Rattus norvegicus Ribosomal L1 domain-containing protein 1 (Rsl1d1)

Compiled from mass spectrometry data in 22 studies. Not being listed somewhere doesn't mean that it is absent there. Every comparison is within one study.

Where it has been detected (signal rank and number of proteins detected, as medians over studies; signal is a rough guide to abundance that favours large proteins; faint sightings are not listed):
submandibular gland; #370 of 4700 (1 study)
R28 cells; #530 of 4200 (1 study)
NR8383 cells; #640 of 6000 (1 study)
heart primordium; #790 of 7200 (1 study)
RCS cells; #640 of 3400 (1 study)
INS-1 cells; #800 of 5000 (1 study)
primitive heart tube; #1000 of 7100 (1 study)
astrocytes; #920 of 3700 (1 study)
bone marrow mesenchymal stromal cells; #2100 of 7300 (1 study)
lung; #2300 of 7600 (2 studies)
cardiomyocyte-neuron co-culture; #1500 of 2500 (1 study)
ovary; #1500 of 2400 (1 study)
testis; #2400 of 5600 (1 study)
atrial cardiomyocytes; #2100 of 4400 (1 study)
INS-1E cells; #4200 of 10000 (1 study)
kidney; #3600 of 7300 (3 studies, 2700 to 4800)
liver; #2800 of 4100 (3 studies, 2300 to 3600)
cultured neuronal cells; #3700 of 6300 (1 study)
kidney tubules; #3900 of 5900 (1 study)
neurointermediate lobe of pituitary; #5000 of 7800 (1 study)

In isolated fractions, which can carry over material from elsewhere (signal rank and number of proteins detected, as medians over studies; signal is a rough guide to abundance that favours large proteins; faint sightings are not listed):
INS-1E cells, nucleus; #1500 of 9300 (1 study)
liver, microsomes; #1200 of 5400 (1 study)
INS-1E cells, membranes; #2300 of 9300 (1 study)

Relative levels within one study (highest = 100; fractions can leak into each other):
fractions of INS-1E cells: nucleus 100, membranes 39, whole 17, cytoplasm 3

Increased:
24 h after oleic acid vs before treatment, in lung tissue of rats: 1.6× (n=3)

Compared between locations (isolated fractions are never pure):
cytoplasm vs total lysate, in Rattus norvegicus INS-1E cells: 11× lower (n=3)
membrane fraction vs total lysate, in Rattus norvegicus INS-1E cells: 1.8× higher (n=3)
nucleus vs total lysate, in Rattus norvegicus INS-1E cells: 5.5× higher (n=3)